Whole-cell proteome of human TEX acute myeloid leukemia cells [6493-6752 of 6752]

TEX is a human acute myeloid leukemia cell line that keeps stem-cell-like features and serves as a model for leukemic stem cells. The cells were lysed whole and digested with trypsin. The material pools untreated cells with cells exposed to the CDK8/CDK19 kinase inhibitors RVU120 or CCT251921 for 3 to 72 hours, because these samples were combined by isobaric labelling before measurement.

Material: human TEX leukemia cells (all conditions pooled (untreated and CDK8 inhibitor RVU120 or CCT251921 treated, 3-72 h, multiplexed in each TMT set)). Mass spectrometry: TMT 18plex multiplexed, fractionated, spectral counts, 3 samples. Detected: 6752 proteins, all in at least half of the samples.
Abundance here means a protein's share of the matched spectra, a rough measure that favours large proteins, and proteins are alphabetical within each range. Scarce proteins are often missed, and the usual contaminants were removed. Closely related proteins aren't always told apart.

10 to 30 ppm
{"gene_name": "ACE", "protein_id": "P12821", "protein_name": "Angiotensin-converting enzyme"}
{"gene_name": "ACTBL2", "protein_id": "Q562R1", "protein_name": "Beta-actin-like protein 2"}
{"gene_name": "AEBP2", "protein_id": "Q6ZN18", "protein_name": "Zinc finger protein AEBP2"}
{"gene_name": "AIRIM", "protein_id": "Q9NX04", "protein_name": "AFG2-interacting ribosome maturation factor"}
{"gene_name": "ALKBH8", "protein_id": "Q96BT7", "protein_name": "tRNA (carboxymethyluridine(34)-5-O)-methyltransferase ALKBH8"}
{"gene_name": "ANK3", "protein_id": "Q12955", "protein_name": "Ankyrin-3"}
{"gene_name": "ANKLE1", "protein_id": "Q8NAG6", "protein_name": "Ankyrin repeat and LEM domain-containing protein 1"}
{"gene_name": "ANKRD49", "protein_id": "Q8WVL7", "protein_name": "Ankyrin repeat domain-containing protein 49"}
{"gene_name": "ARHGEF11", "protein_id": "O15085", "protein_name": "Rho guanine nucleotide exchange factor 11"}
{"gene_name": "ARHGEF12", "protein_id": "Q9NZN5", "protein_name": "Rho guanine nucleotide exchange factor 12"}
{"gene_name": "ARL11", "protein_id": "Q969Q4", "protein_name": "ADP-ribosylation factor-like protein 11"}
{"gene_name": "ARL2BP", "protein_id": "Q9Y2Y0", "protein_name": "ADP-ribosylation factor-like protein 2-binding protein"}
{"gene_name": "B3GNT8", "protein_id": "Q7Z7M8", "protein_name": "UDP-GlcNAc:betaGal beta-1,3-N-acetylglucosaminyltransferase 8"}
{"gene_name": "BAD", "protein_id": "Q92934", "protein_name": "Bcl2-associated agonist of cell death"}
{"gene_name": "BCL7A", "protein_id": "Q4VC05", "protein_name": "B-cell CLL/lymphoma 7 protein family member A"}
{"gene_name": "BIRC5", "protein_id": "O15392", "protein_name": "Baculoviral IAP repeat-containing protein 5"}
{"gene_name": "BOD1L2/BOD1", "protein_id": "Q8IYS8", "protein_name": "Biorientation of chromosomes in cell division protein 1-like 2"}
{"gene_name": "BSDC1", "protein_id": "Q9NW68", "protein_name": "BSD domain-containing protein 1"}
{"gene_name": "C4orf33", "protein_id": "Q8N1A6", "protein_name": "UPF0462 protein C4orf33"}
{"gene_name": "CARD10", "protein_id": "Q9BWT7", "protein_name": "Caspase recruitment domain-containing protein 10"}
{"gene_name": "CCDC102A", "protein_id": "Q96A19", "protein_name": "Coiled-coil domain-containing protein 102A"}
{"gene_name": "CCDC167", "protein_id": "Q9P0B6", "protein_name": "Coiled-coil domain-containing protein 167"}
{"gene_name": "CD101", "protein_id": "Q93033", "protein_name": "Immunoglobulin superfamily member 2"}
{"gene_name": "CDK11A", "protein_id": "Q9UQ88", "protein_name": "Cyclin-dependent kinase 11A"}
{"gene_name": "CFAP69", "protein_id": "A5D8W1", "protein_name": "Cilia- and flagella-associated protein 69"}
{"gene_name": "CNOT4", "protein_id": "O95628", "protein_name": "CCR4-NOT transcription complex subunit 4"}
{"gene_name": "CSF2RA", "protein_id": "P15509", "protein_name": "Granulocyte-macrophage colony-stimulating factor receptor subunit alpha"}
{"gene_name": "CSNK1G1", "protein_id": "Q9HCP0", "protein_name": "Casein kinase I isoform gamma-1"}
{"gene_name": "CXCL8", "protein_id": "P10145", "protein_name": "Interleukin-8"}
{"gene_name": "DALRD3", "protein_id": "Q5D0E6", "protein_name": "DALR anticodon-binding domain-containing protein 3"}
{"gene_name": "DESI1", "protein_id": "Q6ICB0", "protein_name": "Desumoylating isopeptidase 1"}
{"gene_name": "DESI2", "protein_id": "Q9BSY9", "protein_name": "Deubiquitinase DESI2"}
{"gene_name": "DHX58", "protein_id": "Q96C10", "protein_name": "ATP-dependent RNA helicase DHX58"}
{"gene_name": "DPF1/DPF3", "protein_id": "Q92782", "protein_name": "Zinc finger protein neuro-d4"}
{"gene_name": "DYNC2I2", "protein_id": "Q96EX3", "protein_name": "Cytoplasmic dynein 2 intermediate chain 2"}
{"gene_name": "E2F3/E2F2", "protein_id": "O00716", "protein_name": "Transcription factor E2F3"}
{"gene_name": "EAF2", "protein_id": "Q96CJ1", "protein_name": "ELL-associated factor 2"}
{"gene_name": "EI24", "protein_id": "O14681", "protein_name": "Etoposide-induced protein 2.4 homolog"}
{"gene_name": "ELAC1", "protein_id": "Q9H777", "protein_name": "Zinc phosphodiesterase ELAC protein 1"}
{"gene_name": "EMC9", "protein_id": "Q9Y3B6", "protein_name": "ER membrane protein complex subunit 9"}
{"gene_name": "ENO3", "protein_id": "P13929", "protein_name": "Beta-enolase"}
{"gene_name": "ETNK1", "protein_id": "Q9HBU6", "protein_name": "Ethanolamine kinase 1"}
{"gene_name": "EVI5L", "protein_id": "Q96CN4", "protein_name": "EVI5-like protein"}
{"gene_name": "EZH1", "protein_id": "Q92800", "protein_name": "Histone-lysine N-methyltransferase EZH1"}
{"gene_name": "FAM234B", "protein_id": "A2RU67", "protein_name": "Protein FAM234B"}
{"gene_name": "FANCE", "protein_id": "Q9HB96", "protein_name": "Fanconi anemia group E protein"}
{"gene_name": "FBH1", "protein_id": "Q8NFZ0", "protein_name": "F-box DNA helicase 1"}
{"gene_name": "FCER1G", "protein_id": "P30273", "protein_name": "High affinity immunoglobulin epsilon receptor subunit gamma"}
{"gene_name": "FIG4", "protein_id": "Q92562", "protein_name": "Polyphosphoinositide phosphatase"}
{"gene_name": "FURIN", "protein_id": "P09958", "protein_name": "Furin"}
{"gene_name": "GABPB1", "protein_id": "Q06547", "protein_name": "GA-binding protein subunit beta-1"}
{"gene_name": "GORASP1", "protein_id": "Q9BQQ3", "protein_name": "Golgi reassembly-stacking protein 1"}
{"gene_name": "GPATCH2L", "protein_id": "Q9NWQ4", "protein_name": "G patch domain-containing protein 2-like"}
{"gene_name": "HEATR5A", "protein_id": "Q86XA9", "protein_name": "HEAT repeat-containing protein 5A"}
{"gene_name": "HELB", "protein_id": "Q8NG08", "protein_name": "DNA helicase B"}
{"gene_name": "HIGD1C/HIGD1A", "protein_id": "A8MV81", "protein_name": "HIG1 domain family member 1C"}
{"gene_name": "HK1", "protein_id": "P19367", "protein_name": "Hexokinase-1"}
{"gene_name": "HSD17B7", "protein_id": "P56937", "protein_name": "3-keto-steroid reductase/17-beta-hydroxysteroid dehydrogenase 7"}
{"gene_name": "HSPA1L", "protein_id": "P34931", "protein_name": "Heat shock 70 kDa protein 1-like"}
{"gene_name": "IDS", "protein_id": "P22304", "protein_name": "Iduronate 2-sulfatase"}
{"gene_name": "IFT56", "protein_id": "A0AVF1", "protein_name": "Intraflagellar transport protein 56"}
{"gene_name": "IL4R", "protein_id": "P24394", "protein_name": "Interleukin-4 receptor subunit alpha"}
{"gene_name": "ING5", "protein_id": "Q8WYH8", "protein_name": "Inhibitor of growth protein 5"}
{"gene_name": "INTS15", "protein_id": "Q96N11", "protein_name": "Integrator complex subunit 15"}
{"gene_name": "INTS6L", "protein_id": "Q5JSJ4", "protein_name": "Integrator complex subunit 6-like"}
{"gene_name": "KLHL22", "protein_id": "Q53GT1", "protein_name": "Kelch-like protein 22"}
{"gene_name": "KLHL8", "protein_id": "Q9P2G9", "protein_name": "Kelch-like protein 8"}
{"gene_name": "KMT2E", "protein_id": "Q8IZD2", "protein_name": "Inactive histone-lysine N-methyltransferase 2E"}
{"gene_name": "KMT5C", "protein_id": "Q86Y97", "protein_name": "Histone-lysine N-methyltransferase KMT5C"}
{"gene_name": "LMO7", "protein_id": "Q8WWI1", "protein_name": "LIM domain only protein 7"}
{"gene_name": "LRMDA", "protein_id": "Q9H2I8", "protein_name": "Leucine-rich melanocyte differentiation-associated protein"}
{"gene_name": "LYST", "protein_id": "Q99698", "protein_name": "Lysosomal-trafficking regulator"}
{"gene_name": "MAP3K8", "protein_id": "P41279", "protein_name": "Mitogen-activated protein kinase kinase kinase 8"}
{"gene_name": "MARF1", "protein_id": "Q9Y4F3", "protein_name": "Meiosis regulator and mRNA stability factor 1"}
{"gene_name": "MASTL", "protein_id": "Q96GX5", "protein_name": "Serine/threonine-protein kinase greatwall"}
{"gene_name": "MINDY3", "protein_id": "Q9H8M7", "protein_name": "Ubiquitin carboxyl-terminal hydrolase MINDY-3"}
{"gene_name": "MR1", "protein_id": "Q95460", "protein_name": "Major histocompatibility complex class I-related protein 1"}
{"gene_name": "MRM2", "protein_id": "Q9UI43", "protein_name": "rRNA methyltransferase 2, mitochondrial"}
{"gene_name": "MTSS2", "protein_id": "Q765P7", "protein_name": "Protein MTSS 2"}
{"gene_name": "MYO19", "protein_id": "Q96H55", "protein_name": "Unconventional myosin-XIX"}
{"gene_name": "MZT2B", "protein_id": "Q6NZ67", "protein_name": "Mitotic-spindle organizing protein 2B"}
{"gene_name": "NAA38", "protein_id": "Q9BRA0", "protein_name": "N-alpha-acetyltransferase 38, NatC auxiliary subunit"}
{"gene_name": "NAF1", "protein_id": "Q96HR8", "protein_name": "H/ACA ribonucleoprotein complex non-core subunit NAF1"}
{"gene_name": "NCOA6", "protein_id": "Q14686", "protein_name": "Nuclear receptor coactivator 6"}
{"gene_name": "NDUFAF8", "protein_id": "A1L188", "protein_name": "NADH dehydrogenase [ubiquinone] 1 alpha subcomplex assembly factor 8"}
{"gene_name": "OTUD3", "protein_id": "Q5T2D3", "protein_name": "OTU domain-containing protein 3"}
{"gene_name": "PACS2", "protein_id": "Q86VP3", "protein_name": "Phosphofurin acidic cluster sorting protein 2"}
{"gene_name": "PER2", "protein_id": "O15055", "protein_name": "Period circadian protein homolog 2"}
{"gene_name": "PGPEP1", "protein_id": "Q9NXJ5", "protein_name": "Pyroglutamyl-peptidase 1"}
{"gene_name": "PHKA1", "protein_id": "P46020", "protein_name": "Phosphorylase b kinase regulatory subunit alpha, skeletal muscle isoform"}
{"gene_name": "PHLDB3", "protein_id": "Q6NSJ2", "protein_name": "Pleckstrin homology-like domain family B member 3"}
{"gene_name": "PIEZO1", "protein_id": "Q92508", "protein_name": "Piezo-type mechanosensitive ion channel component 1"}
{"gene_name": "PLD6", "protein_id": "Q8N2A8", "protein_name": "Mitochondrial cardiolipin hydrolase"}
{"gene_name": "PLEKHB2", "protein_id": "Q96CS7", "protein_name": "Pleckstrin homology domain-containing family B member 2"}
{"gene_name": "POC1A", "protein_id": "Q8NBT0", "protein_name": "POC1 centriolar protein homolog A"}
{"gene_name": "PPP1R3D", "protein_id": "O95685", "protein_name": "Protein phosphatase 1 regulatory subunit 3D"}
{"gene_name": "PPP2R3B", "protein_id": "Q9Y5P8", "protein_name": "Serine/threonine-protein phosphatase 2A regulatory subunit B'' subunit beta"}
{"gene_name": "PRPF40B", "protein_id": "Q6NWY9", "protein_name": "Pre-mRNA-processing factor 40 homolog B"}
{"gene_name": "PTAFR", "protein_id": "P25105", "protein_name": "Platelet-activating factor receptor"}
{"gene_name": "RAB12", "protein_id": "Q6IQ22", "protein_name": "Ras-related protein Rab-12"}
{"gene_name": "RAD51AP1", "protein_id": "Q96B01", "protein_name": "RAD51-associated protein 1"}
{"gene_name": "RBL2", "protein_id": "Q08999", "protein_name": "Retinoblastoma-like protein 2"}
{"gene_name": "RDH10", "protein_id": "Q8IZV5", "protein_name": "Retinol dehydrogenase 10"}
{"gene_name": "RGPD8/RGPD5", "protein_id": "O14715", "protein_name": "RANBP2-like and GRIP domain-containing protein 8"}
{"gene_name": "RLIM", "protein_id": "Q9NVW2", "protein_name": "E3 ubiquitin-protein ligase RLIM"}
{"gene_name": "RNASE3", "protein_id": "P12724", "protein_name": "Eosinophil cationic protein"}
{"gene_name": "RNF135", "protein_id": "Q8IUD6", "protein_name": "E3 ubiquitin-protein ligase RNF135"}
{"gene_name": "RNF138", "protein_id": "Q8WVD3", "protein_name": "E3 ubiquitin-protein ligase RNF138"}
{"gene_name": "RPS6KC1", "protein_id": "Q96S38", "protein_name": "Ribosomal protein S6 kinase delta-1"}
{"gene_name": "RPUSD1", "protein_id": "Q9UJJ7", "protein_name": "RNA pseudouridylate synthase domain-containing protein 1"}
{"gene_name": "SERPINE1", "protein_id": "P05121", "protein_name": "Plasminogen activator inhibitor 1"}
{"gene_name": "SH3BP2", "protein_id": "P78314", "protein_name": "SH3 domain-binding protein 2"}
{"gene_name": "SLC25A30", "protein_id": "Q5SVS4", "protein_name": "Kidney mitochondrial carrier protein 1"}
{"gene_name": "SLC38A5", "protein_id": "Q8WUX1", "protein_name": "Sodium-coupled neutral amino acid transporter 5"}
{"gene_name": "SMTN", "protein_id": "P53814", "protein_name": "Smoothelin"}
{"gene_name": "SMURF2", "protein_id": "Q9HAU4", "protein_name": "E3 ubiquitin-protein ligase SMURF2"}
{"gene_name": "SNRNP35", "protein_id": "Q16560", "protein_name": "U11/U12 small nuclear ribonucleoprotein 35 kDa protein"}
{"gene_name": "SPIN2A/SPIN2B", "protein_id": "Q99865", "protein_name": "Spindlin-2A"}
{"gene_name": "SPIN4", "protein_id": "Q56A73", "protein_name": "Spindlin-4"}
{"gene_name": "SRRD", "protein_id": "Q9UH36", "protein_name": "SRR1-like protein"}
{"gene_name": "ST8SIA4", "protein_id": "Q92187", "protein_name": "CMP-N-acetylneuraminate-poly-alpha-2,8-sialyltransferase"}
{"gene_name": "TADA2A", "protein_id": "O75478", "protein_name": "Transcriptional adapter 2-alpha"}
{"gene_name": "TAF11", "protein_id": "Q15544", "protein_name": "Transcription initiation factor TFIID subunit 11"}
{"gene_name": "TCEAL8", "protein_id": "Q8IYN2", "protein_name": "Transcription elongation factor A protein-like 8"}
{"gene_name": "TFDP1", "protein_id": "Q14186", "protein_name": "Transcription factor Dp-1"}
{"gene_name": "TMEM19", "protein_id": "Q96HH6", "protein_name": "Transmembrane protein 19"}
{"gene_name": "TMEM87B", "protein_id": "Q96K49", "protein_name": "Transmembrane protein 87B"}
{"gene_name": "TMUB1", "protein_id": "Q9BVT8", "protein_name": "Transmembrane and ubiquitin-like domain-containing protein 1"}
{"gene_name": "TNRC6A/TNRC6C", "protein_id": "Q8NDV7", "protein_name": "Trinucleotide repeat-containing gene 6A protein"}
{"gene_name": "TRAPPC14", "protein_id": "Q8WVR3", "protein_name": "Trafficking protein particle complex subunit 14"}
{"gene_name": "TRPM2", "protein_id": "O94759", "protein_name": "Transient receptor potential cation channel subfamily M member 2"}
{"gene_name": "TSC22D2", "protein_id": "O75157", "protein_name": "TSC22 domain family protein 2"}
{"gene_name": "TSTD2", "protein_id": "Q5T7W7", "protein_name": "Thiosulfate sulfurtransferase/rhodanese-like domain-containing protein 2"}
{"gene_name": "UBN2", "protein_id": "Q6ZU65", "protein_name": "Ubinuclein-2"}
{"gene_name": "USP21", "protein_id": "Q9UK80", "protein_name": "Ubiquitin carboxyl-terminal hydrolase 21"}
{"gene_name": "USP33", "protein_id": "Q8TEY7", "protein_name": "Ubiquitin carboxyl-terminal hydrolase 33"}
{"gene_name": "VPS13B", "protein_id": "Q7Z7G8", "protein_name": "Intermembrane lipid transfer protein VPS13B"}
{"gene_name": "ZBTB39", "protein_id": "O15060", "protein_name": "Zinc finger and BTB domain-containing protein 39"}
{"gene_name": "ZFAND2B", "protein_id": "Q8WV99", "protein_name": "AN1-type zinc finger protein 2B"}
{"gene_name": "ZFYVE27", "protein_id": "Q5T4F4", "protein_name": "Protrudin"}
{"gene_name": "ZNF205/ZFP62", "protein_id": "O95201", "protein_name": "Transcriptional repressor RHIT"}
{"gene_name": "ZNF225", "protein_id": "Q9UK10", "protein_name": "Zinc finger protein 225"}
{"gene_name": "ZNF275", "protein_id": "Q9NSD4", "protein_name": "Zinc finger protein 275"}
{"gene_name": "ZNF277", "protein_id": "Q9NRM2", "protein_name": "Zinc finger protein 277"}
{"gene_name": "ZNF33B", "protein_id": "Q06732", "protein_name": "Zinc finger protein 33B"}
{"gene_name": "ZNF385A", "protein_id": "Q96PM9", "protein_name": "Zinc finger protein 385A"}
{"gene_name": "ZNF799/ZNF443", "protein_id": "Q96GE5", "protein_name": "Zinc finger protein 799"}
{"gene_name": "ZNF813", "protein_id": "Q6ZN06", "protein_name": "Zinc finger protein 813"}

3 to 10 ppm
{"gene": "ACAD11", "accession": "Q709F0", "protein": "Acyl-CoA dehydrogenase family member 11"}
{"gene": "ACAP3", "accession": "Q96P50", "protein": "Arf-GAP with coiled-coil, ANK repeat and PH domain-containing protein 3"}
{"gene": "AKAP6", "accession": "Q13023", "protein": "A-kinase anchor protein 6"}
{"gene": "ALG10/ALG10B", "accession": "Q5BKT4", "protein": "Dol-P-Glc:Glc(2)Man(9)GlcNAc(2)-PP-Dol alpha-1,2-glucosyltransferase"}
{"gene": "APPBP2", "accession": "Q92624", "protein": "Amyloid protein-binding protein 2"}
{"gene": "ATG9A", "accession": "Q7Z3C6", "protein": "Autophagy-related protein 9A"}
{"gene": "B3GNTL1", "accession": "Q67FW5", "protein": "Queuosine-tRNA galactosyltransferase"}
{"gene": "BAHCC1", "accession": "Q9P281", "protein": "BAH and coiled-coil domain-containing protein 1"}
{"gene": "BASP1", "accession": "P80723", "protein": "Brain acid soluble protein 1"}
{"gene": "BCL2L11", "accession": "O43521", "protein": "Bcl-2-like protein 11"}
{"gene": "BORCS8", "accession": "Q96FH0", "protein": "BLOC-1-related complex subunit 8"}
{"gene": "BRAF", "accession": "P15056", "protein": "Serine/threonine-protein kinase B-raf"}
{"gene": "C1orf122", "accession": "Q6ZSJ8", "protein": "Uncharacterized protein C1orf122"}
{"gene": "CCDC174", "accession": "Q6PII3", "protein": "Coiled-coil domain-containing protein 174"}
{"gene": "CCDC77", "accession": "Q9BR77", "protein": "Coiled-coil domain-containing protein 77"}
{"gene": "CCNYL1", "accession": "Q8N7R7", "protein": "Cyclin-Y-like protein 1"}
{"gene": "CEP78", "accession": "Q5JTW2", "protein": "Centrosomal protein of 78 kDa"}
{"gene": "CHD6", "accession": "Q8TD26", "protein": "Chromodomain-helicase-DNA-binding protein 6"}
{"gene": "CXXC5", "accession": "Q7LFL8", "protein": "CXXC-type zinc finger protein 5"}
{"gene": "DEPDC1", "accession": "Q5TB30", "protein": "DEP domain-containing protein 1A"}
{"gene": "DGKE", "accession": "P52429", "protein": "Diacylglycerol kinase epsilon"}
{"gene": "DYRK4", "accession": "Q9NR20", "protein": "Dual specificity tyrosine-phosphorylation-regulated kinase 4"}
{"gene": "ENOX1", "accession": "Q8TC92", "protein": "Ecto-NOX disulfide-thiol exchanger 1"}
{"gene": "ESCO2", "accession": "Q56NI9", "protein": "N-acetyltransferase ESCO2"}
{"gene": "EXTL3", "accession": "O43909", "protein": "Exostosin-like 3"}
{"gene": "FAM83D", "accession": "Q9H4H8", "protein": "Protein FAM83D"}
{"gene": "FAM86C2P/FAM86B2/FAM86B1/…", "accession": "A6NEL3", "protein": "Putative protein FAM86C2P"}
{"gene": "FBXL15", "accession": "Q9H469", "protein": "F-box/LRR-repeat protein 15"}
{"gene": "FERRY3", "accession": "Q9NQ89", "protein": "Ferry endosomal RAB5 effector complex subunit 3"}
{"gene": "FGD4", "accession": "Q96M96", "protein": "FYVE, RhoGEF and PH domain-containing protein 4"}
{"gene": "FUNDC1", "accession": "Q8IVP5", "protein": "FUN14 domain-containing protein 1"}
{"gene": "GAS7", "accession": "O60861", "protein": "Growth arrest-specific protein 7"}
{"gene": "GCH1", "accession": "P30793", "protein": "GTP cyclohydrolase 1"}
{"gene": "GDPD5", "accession": "Q8WTR4", "protein": "Glycerophosphodiester phosphodiesterase domain-containing protein 5"}
{"gene": "GDPGP1", "accession": "Q6ZNW5", "protein": "GDP-D-glucose phosphorylase 1"}
{"gene": "HDAC4", "accession": "P56524", "protein": "Histone deacetylase 4"}
{"gene": "HDAC8", "accession": "Q9BY41", "protein": "Histone deacetylase 8"}
{"gene": "HMGCR", "accession": "P04035", "protein": "3-hydroxy-3-methylglutaryl-coenzyme A reductase"}
{"gene": "HOMER3", "accession": "Q9NSC5", "protein": "Homer protein homolog 3"}
{"gene": "HOMEZ", "accession": "Q8IX15", "protein": "Homeobox and leucine zipper protein Homez"}
{"gene": "INVS", "accession": "Q9Y283", "protein": "Inversin"}
{"gene": "IRF1", "accession": "P10914", "protein": "Interferon regulatory factor 1"}
{"gene": "ITFG1", "accession": "Q8TB96", "protein": "T-cell immunomodulatory protein"}
{"gene": "JADE1", "accession": "Q6IE81", "protein": "Protein Jade-1"}
{"gene": "KANK1", "accession": "Q14678", "protein": "KN motif and ankyrin repeat domain-containing protein 1"}
{"gene": "KCMF1", "accession": "Q9P0J7", "protein": "E3 ubiquitin-protein ligase KCMF1"}
{"gene": "KMT2C", "accession": "Q8NEZ4", "protein": "Histone-lysine N-methyltransferase 2C"}
{"gene": "LDLRAP1", "accession": "Q5SW96", "protein": "Low density lipoprotein receptor adapter protein 1"}
{"gene": "LMF1", "accession": "Q96S06", "protein": "Lipase maturation factor 1"}
{"gene": "MAP3K6", "accession": "O95382", "protein": "Mitogen-activated protein kinase kinase kinase 6"}
{"gene": "MED9", "accession": "Q9NWA0", "protein": "Mediator of RNA polymerase II transcription subunit 9"}
{"gene": "MELK", "accession": "Q14680", "protein": "Maternal embryonic leucine zipper kinase"}
{"gene": "MELTF", "accession": "P08582", "protein": "Melanotransferrin"}
{"gene": "METTL18", "accession": "O95568", "protein": "Histidine protein methyltransferase 1 homolog"}
{"gene": "NFAT5", "accession": "O94916", "protein": "Nuclear factor of activated T-cells 5"}
{"gene": "NKIRAS2", "accession": "Q9NYR9", "protein": "NF-kappa-B inhibitor-interacting Ras-like protein 2"}
{"gene": "NPEPL1", "accession": "Q8NDH3", "protein": "Probable aminopeptidase NPEPL1"}
{"gene": "NSMCE2", "accession": "Q96MF7", "protein": "E3 SUMO-protein ligase NSE2"}
{"gene": "NUDT18", "accession": "Q6ZVK8", "protein": "8-oxo-dGDP phosphatase NUDT18"}
{"gene": "NUDT6", "accession": "P53370", "protein": "Nucleoside diphosphate-linked moiety X motif 6"}
{"gene": "P2RY8", "accession": "Q86VZ1", "protein": "S-geranylgeranyl-glutathione receptor P2RY8"}
{"gene": "P4HTM", "accession": "Q9NXG6", "protein": "Transmembrane prolyl 4-hydroxylase"}
{"gene": "PEX6", "accession": "Q13608", "protein": "Peroxisomal ATPase PEX6"}
{"gene": "PIAS4", "accession": "Q8N2W9", "protein": "E3 SUMO-protein ligase PIAS4"}
{"gene": "PIBF1", "accession": "Q8WXW3", "protein": "Progesterone-induced-blocking factor 1"}
{"gene": "PIM1/PIM3", "accession": "P11309", "protein": "Serine/threonine-protein kinase pim-1"}
{"gene": "POLR3H", "accession": "Q9Y535", "protein": "DNA-directed RNA polymerase III subunit RPC8"}
{"gene": "POTEB/POTEB3/POTEF/…", "accession": "A0A0A6YYL3", "protein": "POTE ankyrin domain family member B"}
{"gene": "PPTC7", "accession": "Q8NI37", "protein": "Protein phosphatase PTC7 homolog"}
{"gene": "PRPH", "accession": "P41219", "protein": "Peripherin"}
{"gene": "PWWP2A", "accession": "Q96N64", "protein": "PWWP domain-containing protein 2A"}
{"gene": "R3HDM4", "accession": "Q96D70", "protein": "R3H domain-containing protein 4"}
{"gene": "RAB6B", "accession": "Q9NRW1", "protein": "Ras-related protein Rab-6B"}
{"gene": "RAD54L", "accession": "Q92698", "protein": "DNA repair and recombination protein RAD54-like"}
{"gene": "RENBP", "accession": "P51606", "protein": "N-acylglucosamine 2-epimerase"}
{"gene": "RXRA/RXRG", "accession": "P19793", "protein": "Retinoic acid receptor RXR-alpha"}
{"gene": "SAMD9L", "accession": "Q8IVG5", "protein": "Sterile alpha motif domain-containing protein 9-like"}
{"gene": "SEMA4A", "accession": "Q9H3S1", "protein": "Semaphorin-4A"}
{"gene": "SENP2", "accession": "Q9HC62", "protein": "Sentrin-specific protease 2"}
{"gene": "SLC25A42", "accession": "Q86VD7", "protein": "Mitochondrial coenzyme A transporter SLC25A42"}
{"gene": "SLC39A6", "accession": "Q13433", "protein": "Zinc transporter ZIP6"}
{"gene": "SNX10", "accession": "Q9Y5X0", "protein": "Sorting nexin-10"}
{"gene": "SP140L", "accession": "Q9H930", "protein": "Nuclear body protein SP140-like protein"}
{"gene": "SPICE1", "accession": "Q8N0Z3", "protein": "Spindle and centriole-associated protein 1"}
{"gene": "SSBP2", "accession": "P81877", "protein": "Single-stranded DNA-binding protein 2"}
{"gene": "STRADB", "accession": "Q9C0K7", "protein": "STE20-related kinase adapter protein beta"}
{"gene": "SYDE2", "accession": "Q5VT97", "protein": "Rho GTPase-activating protein SYDE2"}
{"gene": "TAF1A", "accession": "Q15573", "protein": "TATA box-binding protein-associated factor RNA polymerase I subunit A"}
{"gene": "TATDN3", "accession": "Q17R31", "protein": "Deoxyribonuclease TATDN3"}
{"gene": "TFEC/MITF/TFEB/…", "accession": "O14948", "protein": "Transcription factor EC"}
{"gene": "TMCO6", "accession": "Q96DC7", "protein": "Transmembrane and coiled-coil domain-containing protein 6"}
{"gene": "TMEM260", "accession": "Q9NX78", "protein": "Protein O-mannosyl-transferase TMEM260"}
{"gene": "TMEM38B", "accession": "Q9NVV0", "protein": "Trimeric intracellular cation channel type B"}
{"gene": "TMEM63A", "accession": "O94886", "protein": "Mechanosensitive cation channel TMEM63A"}
{"gene": "TNFRSF10B", "accession": "O14763", "protein": "Tumor necrosis factor receptor superfamily member 10B"}
{"gene": "TPRN", "accession": "Q4KMQ1", "protein": "Taperin"}
{"gene": "TRIM13", "accession": "O60858", "protein": "E3 ubiquitin-protein ligase TRIM13"}
{"gene": "TRIM8", "accession": "Q9BZR9", "protein": "E3 ubiquitin-protein ligase TRIM8"}
{"gene": "TSSC4", "accession": "Q9Y5U2", "protein": "U5 small nuclear ribonucleoprotein TSSC4"}
{"gene": "USB1", "accession": "Q9BQ65", "protein": "U6 snRNA phosphodiesterase 1"}
{"gene": "WDR13", "accession": "Q9H1Z4", "protein": "WD repeat-containing protein 13"}
{"gene": "WDR45", "accession": "Q9Y484", "protein": "WD repeat domain phosphoinositide-interacting protein 4"}
{"gene": "WDR47", "accession": "O94967", "protein": "WD repeat-containing protein 47"}
{"gene": "YIF1A", "accession": "O95070", "protein": "Protein YIF1A"}
{"gene": "ZFP14", "accession": "Q9HCL3", "protein": "Zinc finger protein 14 homolog"}
{"gene": "ZNF117", "accession": "Q03924", "protein": "Zinc finger protein 117"}
{"gene": "ZNF324", "accession": "O75467", "protein": "Zinc finger protein 324A"}
{"gene": "ZNF407", "accession": "Q9C0G0", "protein": "Zinc finger protein 407"}
{"gene": "ZNF555", "accession": "Q8NEP9", "protein": "Zinc finger protein 555"}
{"gene": "ZNF562/ZNF561", "accession": "Q6V9R5", "protein": "Zinc finger protein 562"}
{"gene": "ZNF581", "accession": "Q9P0T4", "protein": "Zinc finger protein 581"}
{"gene": "ZNF766", "accession": "Q5HY98", "protein": "Zinc finger protein 766"}